Bordetella pertussis SAM-dependent methyltransferase (BP3058)

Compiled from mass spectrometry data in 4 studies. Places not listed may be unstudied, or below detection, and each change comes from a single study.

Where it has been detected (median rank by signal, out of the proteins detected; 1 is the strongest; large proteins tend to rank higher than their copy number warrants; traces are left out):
cultured cells — rank 960 of 1500 (3 studies, 860 to 1100)

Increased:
Bordetella pertussis Tohama I cultured in Steiner-Scholte medium | hfq deletion vs wild type, both in iron-depleted medium | 33-fold (n=4)
Bordetella pertussis Tohama I cultured in Steiner-Scholte medium | iron-depleted vs iron-replete medium, hfq mutant | quantified only in hfq mutant iron-depleted (n=4)

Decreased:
Bordetella pertussis Tohama I cultured in Steiner-Scholte medium | hfq deletion vs wild type, both in iron-replete medium | quantified only in WT iron-replete (n=4)